== Mus musculus Polr2c DNA-directed RNA polymerase II subunit RPB3 ==

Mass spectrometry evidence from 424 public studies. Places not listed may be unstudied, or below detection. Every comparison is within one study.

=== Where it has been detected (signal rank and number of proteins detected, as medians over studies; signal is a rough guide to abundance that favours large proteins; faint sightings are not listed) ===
retinal progenitor cells	rank 750 of 4700 (1 study)
inhibitory forebrain neurons	rank 720 of 3800 (1 study)
CGR8 cells	rank 1000 of 6000 (1 study)
pancreatic cancer organoids	rank 920 of 5100 (1 study)
thymus	rank 1300 of 7900 (2 studies)
BMA3.1A7 cells	rank 1200 of 5500 (1 study)
mIMCD-3 cells	rank 1100 of 5100 (2 studies, 820 to 1400)
J774A.1 cells	rank 1300 of 5900 (1 study)
preCFU-E bone marrow progenitors	rank 1100 of 4400 (1 study)
pre-B cells	rank 950 of 3000 (2 studies, 630 to 1300)
CD4+ T cells	rank 1400 of 6600 (8 studies, middle half 1300 to 1600)
C2C12 cells	rank 1400 of 6100 (2 studies, 900 to 1800)
preMegE bone marrow progenitors	rank 1100 of 4200 (1 study)
E0771 cells	rank 1400 of 6000 (1 study)
γδT17 cells	rank 1400 of 6100 (1 study)
forebrain excitatory neurons	rank 1300 of 4700 (1 study)
bone marrow pro/pre-B cells	rank 1200 of 4200 (1 study)
pluripotent stem cells	rank 1600 of 7000 (1 study)
immortalized bone marrow-derived macrophages	rank 1400 of 5100 (3 studies, 1300 to 3200)
neuroblastoma tumor	rank 1700 of 8200 (2 studies, 1700 to 1800)
embryonic cerebral cortex	rank 1500 of 6200 (2 studies, 1500 to 1600)
CD8+ T cells	rank 1600 of 6500 (14 studies, middle half 1300 to 1600)
MutuDC cells	rank 1600 of 6400 (1 study)
Neuro-2a cells	rank 1600 of 6900 (3 studies, 1200 to 2000)
IMG microglial cells	rank 1700 of 7700 (2 studies, 1300 to 2100)
splenic red pulp macrophages	rank 1600 of 6400 (1 study)
spleen B cells	rank 1500 of 5900 (2 studies, 1300 to 1700)
hematopoietic progenitor cells	rank 1600 of 6600 (1 study)
embryonic stem cells	rank 1400 of 5000 (24 studies, middle half 1100 to 1800)
activated B cells	rank 1800 of 7800 (2 studies, 1300 to 2300)
marginal zone B cells	rank 1400 of 4900 (1 study)
splenic marginal zone B cells	rank 1400 of 4900 (1 study)
subcutaneous adipose tissue	rank 1600 of 6200 (2 studies, 1500 to 1800)
hematopoietic stem cells	rank 1500 of 5100 (2 studies, 970 to 2000)
hepatoma cells	rank 2000 of 8600 (1 study)
blood progenitor cells	rank 1900 of 8300 (1 study)
spermatocytes	rank 1800 of 7000 (1 study)
anterior presomitic mesoderm	rank 1900 of 7500 (1 study)
MEF cells	rank 1600 of 5100 (1 study)
somites	rank 1900 of 7500 (1 study)
spermatogonia	rank 1700 of 5900 (2 studies, 1600 to 1800)
Pfa1 cells	rank 1400 of 4100 (1 study)
muscle stem cells	rank 1700 of 5900 (2 studies, 1600 to 1800)
posterior presomitic mesoderm	rank 1900 of 7400 (1 study)
neocortex	rank 1600 of 5100 (1 study)
microglia	rank 1800 of 6100 (8 studies, middle half 1300 to 2200)
Hoxb8 progenitor cells	rank 1600 of 4800 (1 study)
astrocytes	rank 1900 of 6800 (2 studies, 1500 to 2300)
kidney medullary cells	rank 1500 of 4200 (1 study)
AML cells	rank 1700 of 5600 (1 study)
naive CD8+ T cells	rank 1600 of 4700 (2 studies, 1400 to 1800)
forearm bone	rank 1900 of 6400 (1 study)
small cell lung cancer cells	rank 1800 of 5700 (1 study)
peritoneal macrophages	rank 2000 of 6800 (1 study)
pelvis	rank 1900 of 6100 (1 study)
T cells	rank 1900 of 6100 (3 studies, 1500 to 2000)
naive CD4+ T cells	rank 1500 of 3800 (3 studies, 1400 to 1700)
visceral adipose tissue	rank 1900 of 6300 (2 studies)
T-cell blasts	rank 1600 of 4100 (1 study)
cytotoxic T cells	rank 2000 of 6600 (5 studies, 1300 to 2200)
fetal liver HSPCs	rank 1500 of 3800 (1 study)
RIL-175 cells	rank 1100 of 1900 (1 study)
bone marrow neutrophils	rank 1600 of 4100 (2 studies, 1400 to 1700)
splenic CD4+ T cells	rank 1000 of 1700 (1 study)
neural stem cells	rank 1600 of 4000 (3 studies, 1200 to 1600)
iKras PDAC cells	rank 1800 of 5100 (1 study)
natural killer cells	rank 1700 of 4600 (2 studies, 1500 to 1900)
spinal cord macrophages	rank 2300 of 8400 (1 study)
forebrain	rank 2200 of 7600 (1 study)
blastocyst	rank 1700 of 4400 (3 studies, 1500 to 2200)
pancreatic epithelial cells	rank 1900 of 5400 (1 study)
lung adenocarcinoma cells	rank 1900 of 5500 (1 study)
B16-F10 cells	rank 2200 of 7400 (1 study)
femur	rank 2100 of 6200 (1 study)
B cells	rank 2000 of 6000 (3 studies, 1300 to 3500)
glomerulus	rank 1900 of 5100 (4 studies, 1400 to 2600)
leukemia stem cells	rank 2100 of 6100 (2 studies, 1400 to 2700)
colon epithelium (Mus musculus with Citrobacter rodentium)	rank 2100 of 6300 (1 study)
intestinal epithelial cells	rank 2300 of 7300 (1 study)
primary myoblasts	rank 1900 of 5000 (2 studies, 1800 to 2000)
induced regulatory T cells	rank 1700 of 3800 (1 study)
dorsal root ganglion macrophages	rank 1200 of 1900 (1 study)
calvaria	rank 1900 of 4600 (1 study)
spleen	rank 2400 of 7000 (10 studies, middle half 1700 to 3100)
hepatocytes	rank 2300 of 6600 (3 studies, 1800 to 3400)
morula	rank 1900 of 4300 (2 studies, 1100 to 2600)
Paneth cells	rank 1900 of 4600 (1 study)
neural retina	rank 2300 of 6200 (2 studies, 1600 to 3000)
kidney glomerulus	rank 2700 of 8800 (1 study)
bone marrow inflammatory monocytes	rank 2400 of 6700 (1 study)
retina	rank 2100 of 5300 (8 studies, middle half 1800 to 2900)
cortical cultures	rank 1900 of 4200 (1 study)
jejunum	rank 2200 of 5400 (3 studies, 2000 to 2900)
Ba/F3 cells	rank 2100 of 4900 (3 studies, 1200 to 2300)
embryonic fibroblasts	rank 2400 of 6400 (20 studies, middle half 1900 to 2900)
Paneth cells (Mus musculus with Salmonella enterica)	rank 2000 of 4600 (1 study)
head	rank 2300 of 5800 (1 study)
intestinal organoids	rank 2000 of 4600 (3 studies, 1900 to 2200)
pancreatic cancer cells	rank 2600 of 7100 (1 study)
ovary	rank 2500 of 6900 (2 studies, 1700 to 3400)
spleen T cells	rank 1800 of 3300 (1 study)
full-grown oocytes	rank 1800 of 3400 (1 study)
C2C12 myotubes	rank 2200 of 5300 (2 studies, 2100 to 2300)
lung fibroblasts	rank 2600 of 7100 (1 study)
ear dermis	rank 1400 of 2000 (1 study)
oocytes	rank 1900 of 3700 (3 studies, 1000 to 2300)
lung tumor	rank 2300 of 5500 (1 study)
liver-recruited macrophages	rank 2100 of 4600 (1 study)
LLC cells	rank 2300 of 5500 (1 study)
colon epithelial cells	rank 2600 of 6800 (3 studies, 1600 to 3800)
1-cell embryo	rank 1600 of 2500 (1 study)
cortical cultures (Mus musculus with Human alphaherpesvirus 1)	rank 2000 of 4100 (1 study)
mammary tumor cells	rank 1700 of 2700 (1 study)
gonadal white adipocytes	rank 2800 of 7600 (1 study)
tenocytes	rank 2500 of 6200 (1 study)
CLU177 cells	rank 2100 of 4100 (1 study)
paw skin	rank 2700 of 6900 (2 studies, 2400 to 3000)
round spermatids	rank 2500 of 6100 (2 studies, 2000 to 3000)
activated CD4+ T cells	rank 2200 of 4600 (2 studies)
peritoneal mast cells	rank 2200 of 4700 (1 study)
BV-2 cells	rank 2500 of 6200 (3 studies, 2400 to 3200)
back skin	rank 2000 of 3600 (1 study)
gastruloids	rank 2400 of 5000 (1 study)
brown adipose tissue	rank 2600 of 6000 (4 studies, 2200 to 4200)
Hepa 1-6 cells	rank 2600 of 6100 (2 studies, 1900 to 3300)
testis	rank 2800 of 7200 (5 studies, 2100 to 3500)
AML12 cells	rank 2100 of 4100 (3 studies, 2100 to 2300)
Th17 cells	rank 1900 of 3100 (1 study)
NIH-3T3 cells	rank 2300 of 4900 (7 studies, 1200 to 3100)
LM3 cells	rank 2600 of 5800 (1 study)
peritoneal exudate cells	rank 2300 of 4700 (1 study)
GT1-7 cells	rank 2200 of 4200 (1 study)
skin fibroblasts	rank 2500 of 5400 (1 study)
cardiac outflow tract	rank 2700 of 6200 (1 study)
fibroblasts	rank 2700 of 6400 (2 studies, 1800 to 3700)
preosteoclasts	rank 2600 of 5600 (1 study)
cardiomyocytes	rank 2600 of 5500 (1 study)
activated splenocytes	rank 2500 of 5000 (1 study)
bone marrow monocytes	rank 2200 of 4100 (1 study)
Th2 cells	rank 2900 of 7200 (2 studies, 2000 to 3800)
mast cells	rank 2800 of 6600 (1 study)
colon	rank 3100 of 8200 (4 studies, 2400 to 3400)
kidney tubules	rank 2700 of 6100 (2 studies, 2100 to 3300)
bone marrow-derived macrophages	rank 2800 of 6200 (8 studies, middle half 2100 to 3200)
intestine	rank 3100 of 7800 (2 studies, 3000 to 3200)
cultured microglia	rank 3000 of 7000 (1 study)
macrophages	rank 2600 of 5500 (2 studies, 2200 to 3000)
late 1-cell embryo	rank 2600 of 5200 (2 studies, 2400 to 2700)
lymph node T cells	rank 3000 of 7000 (1 study)
immortalized macrophages	rank 2500 of 4900 (1 study)
circle of Willis	rank 2300 of 4000 (1 study)
bone marrow	rank 3100 of 7600 (2 studies, 2200 to 4000)
spinal cord neural stem cells	rank 2600 of 5400 (1 study)
lung	rank 3000 of 6800 (10 studies, middle half 2700 to 3500)
dentate gyrus granule cell layer	rank 2200 of 3700 (1 study)
NSC-34 cells	rank 2900 of 6300 (1 study)
glomerular endothelial cells	rank 2300 of 4000 (1 study)
osteoclasts	rank 2100 of 3400 (1 study)
small intestine	rank 2800 of 6000 (2 studies, 2200 to 3400)
kidney	rank 3000 of 6600 (12 studies, middle half 2900 to 3600)
gastric epithelial cells	rank 2400 of 4400 (1 study)
Pfa1 embryonic fibroblasts	rank 1900 of 2800 (1 study)
lung neutrophils	rank 2300 of 4000 (2 studies)
small intestine epithelium	rank 2400 of 4200 (2 studies, 2300 to 2600)
stomach	rank 3300 of 7700 (3 studies, 2600 to 4500)
MH22a cells	rank 3000 of 6300 (1 study)
right ventricle	rank 2700 of 4900 (1 study)
N9 microglia	rank 3000 of 6300 (1 study)
bEnd.3 cells	rank 2800 of 5300 (2 studies, 2400 to 3200)
Hoxb8-derived neutrophils	rank 2400 of 3900 (1 study)
embryo	rank 2800 of 5400 (2 studies, 2300 to 3300)
large intestine	rank 3300 of 7300 (1 study)
Y1 cells	rank 2300 of 3400 (1 study)
mesangial cells	rank 2300 of 3500 (1 study)
MII oocytes	rank 2800 of 5200 (3 studies, 1300 to 3000)
brain endothelial cells	rank 2900 of 5500 (3 studies, 1500 to 3900)
forepaw	rank 2300 of 3500 (1 study)
heart	rank 2700 of 4800 (3 studies, 2100 to 3300)
hippocampal neurons	rank 3400 of 7300 (2 studies, 3300 to 3500)
ileum	rank 3100 of 6100 (1 study)
alveolar type 2 cells	rank 2400 of 3700 (1 study)
RAW264.7 cells	rank 2900 of 5300 (3 studies, 1200 to 3100)
liver sinusoidal endothelial cells	rank 3300 of 6500 (1 study)
MIN6 cells	rank 3700 of 8300 (1 study)
soleus muscle	rank 2700 of 4500 (2 studies, 2700 to 2800)
cancer-associated fibroblasts	rank 3000 of 5500 (1 study)
cerebellum	rank 3400 of 6700 (4 studies, 2300 to 3800)
lineage-negative bone marrow cells	rank 2600 of 4000 (1 study)
cortical neurons	rank 3100 of 5800 (6 studies, 1400 to 4500)
cortical GFP-negative cells	rank 2600 of 3900 (2 studies, 2200 to 3000)
pancreatic islets	rank 3500 of 7200 (4 studies, 2300 to 3800)
diaphragm	rank 3300 of 6100 (1 study)
cerebral cortex	rank 2900 of 4700 (2 studies, 1300 to 4400)
cecum	rank 2700 of 4200 (1 study)
embryo head	rank 3600 of 7400 (1 study)
skeletal muscle	rank 3700 of 7500 (2 studies, 3600 to 3700)
pancreas	rank 3700 of 7400 (2 studies, 3100 to 4300)
alveolar macrophages	rank 2700 of 4000 (1 study)
left ventricle	rank 3100 of 5100 (2 studies, 2500 to 3700)
distal colon	rank 3400 of 6000 (1 study)
midbrain	rank 3100 of 5100 (1 study)
liver	rank 3400 of 6100 (36 studies, middle half 2900 to 3900)
subcutaneous white adipose tissue	rank 3700 of 7100 (2 studies, 3600 to 3700)
proximal colon	rank 3400 of 5900 (1 study)
mini-oocytes	rank 3400 of 6000 (1 study)
podocytes	rank 3800 of 7400 (1 study)
cortical neurons (Mus musculus with West Nile virus)	rank 3100 of 4800 (1 study)
glomeruli	rank 4400 of 9700 (1 study)
dorsal root ganglion	rank 4200 of 8800 (2 studies)
B16 cells	rank 3400 of 5600 (1 study)
late 2-cell embryo	rank 3300 of 5200 (2 studies, 3300 to 3400)
hippocampus	rank 3700 of 6400 (4 studies, 3400 to 4500)
primary neurons	rank 4500 of 9200 (1 study)
calvarial osteoblasts	rank 3200 of 4800 (1 study)
dentate gyrus	rank 3200 of 4700 (1 study)
striatum	rank 3400 of 5100 (1 study)
gonadal adipose tissue	rank 3900 of 6400 (1 study)
cortical astrocytes	rank 4000 of 6500 (1 study)
blood myeloid cells	rank 3900 of 6000 (1 study)
ML-1 cells	rank 4200 of 7000 (1 study)
mammary xenograft tumor (Homo sapiens with Mus musculus)	rank 4600 of 8300 (1 study)
brain	rank 4400 of 7400 (13 studies, middle half 3900 to 4600)
sciatic nerve	rank 4300 of 7000 (3 studies, 3700 to 4400)
hypothalamus	rank 4100 of 6300 (3 studies, 3600 to 4300)
thoracic aorta	rank 4800 of 7900 (1 study)
thalamus	rank 5300 of 8800 (1 study)

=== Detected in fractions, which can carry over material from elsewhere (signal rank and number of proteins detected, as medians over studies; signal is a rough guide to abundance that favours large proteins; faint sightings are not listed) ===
C2C12 cells, nucleus	rank 310 of 5800 (1 study)
liver, nucleus	rank 410 of 2800 (1 study)
embryonic stem cells, nucleus	rank 720 of 6700 (1 study)
embryonic fibroblasts, chromatin gradient fraction 2	rank 380 of 1900 (1 study)
brain, nucleus	rank 490 of 3100 (1 study)
liver, pericentric heterochromatin	rank 420 of 2100 (1 study)
brain, pericentric heterochromatin	rank 500 of 2800 (1 study)
pluripotent stem cells, chromatin	rank 750 of 5600 (1 study)
hippocampus, cytosol	rank 970 of 7800 (1 study)
pachytene/diplotene/diakinesis spermatocytes, chromatin	rank 560 of 2000 (1 study)
stem cells, chromatin	rank 820 of 4300 (1 study)
C2C12 cells, cytoplasm	rank 1100 of 6900 (1 study)
embryonic stem cells, chromatin	rank 1000 of 6100 (2 studies, 730 to 1400)
cerebral cortex, cytosol	rank 1300 of 8200 (1 study)
embryonic stem cells, mitotic chromosomes	rank 900 of 3100 (1 study)
brain microvessels, microvascular fragments	rank 1600 of 9100 (1 study)
bone marrow, cytoplasm	rank 1600 of 7300 (1 study)
bone marrow, membranes	rank 2400 of 8900 (1 study)
hippocampus, synaptosomes	rank 2300 of 8100 (1 study)

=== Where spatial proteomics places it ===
nucleus	liver

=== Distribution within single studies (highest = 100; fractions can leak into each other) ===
blastocyst 100, late 1-cell embryo 67, morula 61, MII oocytes 56, down to 4-cell embryo 39
microglia 100, BV-2 cells 22, cultured microglia 14
paw skin 100, dorsal root ganglion 43, sciatic nerve 36, dorsal spinal cord 32
cerebellum 100, olfactory bulb 60, tectum 54, striatum 47, down to hippocampus 34
fractions of 4T1 cells: small extracellular vesicles 100, large extracellular vesicles 43, 2800 g pellet 31, blebbisomes 26, down to motile vesicles 7

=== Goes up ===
blastocysts from C57BL/6J female x PWK/PhJ male mice, cultured in vitro from 8-cell embryos vs full-grown oocytes of C57BL/6J female mice | blastocyst vs full-grown oocyte | 2-fold (n=2)
mouse embryonic fibroblasts and early iPSC colonies during reprogramming with Yamanaka factors | day 3 vs day 0 of reprogramming, wild-type | 1.6-fold (n=3)
matrix vesicles isolated from extracellular matrix of MC3T3-E1 mouse osteoblast cultures | day 21 vs day 7 of osteogenic differentiation | 1.5-fold (n=3)
primary hepatocytes isolated from liver of adult male C57BL/6NTac mice and 2D-cultured vs liver of adult male C57BL/6NTac mice | 24 h 2D culture of primary hepatocytes vs whole liver | 2-fold (n=8)

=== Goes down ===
B cells purified from lymph nodes of adult C57BL/6 mice | anti-CD40 + IL-4 (40 h) vs naive | 1.7-fold (n=3)
B cells purified from lymph nodes of adult C57BL/6 mice | anti-IgM + anti-CD40 + IL-4 (40 h) vs naive | 1.6-fold (n=3)
B cells purified from lymph nodes of adult C57BL/6 mice | anti-IgM + IL-4 (40 h) vs naive | 1.7-fold (n=3)
cultured early preimplantation embryos of mice | cycloheximide (9 h) vs untreated (9 h) | 3.4-fold (n=2)
neutrophils differentiated from mouse Hoxb8 cells for 4 days vs mouse Hoxb8 cell-derived progenitors, before differentiation | day 4 neutrophils vs day 0 progenitors, control cells | 1.8-fold (n=3)
kidney of C57BL/6J mice | 4 weeks vs 1 week of age | 1.8-fold (n=10)
mouse macrophages in culture | Neisseria OMVs (50 µg/mL, 24 h) vs PBS | 1.6-fold (n=3)
primary myoblasts isolated from mouse gastrocnemius muscle and expanded in culture | ERK inhibitor (24 h) vs DMSO | 1.9-fold (n=3)
phagosomes isolated from RAW264.7 mouse macrophages | IFN-γ activation vs resting | 2.2-fold (n=3)

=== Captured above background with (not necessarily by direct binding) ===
anti-FLAG pull-downs from Atg7 knockout mouse embryonic fibroblasts | ATG7(2) pull-down vs empty vector pull-down | 6.7-fold (n=3)
streptavidin pull-downs of EdU-labelled DNA-bound proteins from murine polyomavirus-infected C57 mouse embryonic fibroblasts | EdU pulse-chase (2 h) vs DMSO control with 2 h chase | 3.8-fold (n=5)
anti-FLAG pull-downs from crosslinked chromatin of mouse embryonic stem cells | wild-type Morc3-3xFLAG rescue pull-down vs untagged control pull-down | quantified only in Morc3 wt rescue (n=3)
immunoprecipitates from mouse DPY30-mAID embryonic stem cells | anti-RNAPII pull-down vs IgG control, DMSO-treated cells | 14-fold (n=3)
immunoprecipitates from mouse DPY30-mAID embryonic stem cells | anti-RNAPII pull-down vs IgG control, auxin-treated cells (8 h) | 11-fold (n=3)
anti-FLAG pull-downs from nuclear extracts of mouse embryonic stem cells | Flag-SUZ12-L pull-down vs untagged Suz12 knockout | quantified only in SUZ12-L rescue (n=3)
immunoprecipitates from liver nuclear extracts of mice | anti-PER2 immunoprecipitation from wild-type vs Per1/2 knockout extract | quantified only in PER2 IP wild-type (n=2)
anti-pSer2-RNAPII immunoprecipitates from mouse embryonic fibroblasts vs anti-IgG control immunoprecipitates from mouse embryonic fibroblasts | pSer2-RNAPII pull-down vs IgG control | quantified only in pSer2-RNAPII IP (n=3)

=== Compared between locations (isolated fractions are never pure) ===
extracellular vesicles from mouse 4T1 breast cancer cells | MoVes vs small EVs | 13-fold lower (n=3)
extracellular vesicles from mouse 4T1 breast cancer cells | MoVes vs large EVs | 7.4-fold lower (n=3)
Mus musculus | brain capillary fraction vs whole brain lysate | 2-fold higher (n=4)
Mus musculus | cerebellum vs frontal cortex | 2.2-fold higher (n=8)
Mus musculus | villi vs crypts, both pair-fed | 1.8-fold lower (n=7)
mouse neural stem cells | nucleus vs whole cell input | 2-fold higher (n=4)
Mus musculus | outer nuclear layer vs photoreceptor segments, in control mice | 9.5-fold higher (n=6)
Mus musculus T-cell blasts | TIS vs parental cell lysate | 31-fold lower (n=3)
Mus musculus T-cell blasts | exosomes vs parental cell lysate | 3.7-fold lower (n=3)
Mus musculus T-cell blasts | TIS vs parental cell lysate | 2.3-fold lower (n=3)
Mus musculus | thymus vs spleen | quantified only in spleen (n=3)

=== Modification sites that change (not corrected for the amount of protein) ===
S124 phosphorylation (P97760): ULK1/ULK2 double knockout mouse embryonic fibroblasts | HBSS starvation (1 h) vs fed DMEM, in ULK1-re-expressing cells | 1.5-fold higher (n=5)
S124 phosphorylation (P97760): mouse embryonic stem cells grown in SILAC medium | etoposide (0.5 µM, 4 h) vs untreated | 1.5-fold lower (n=2)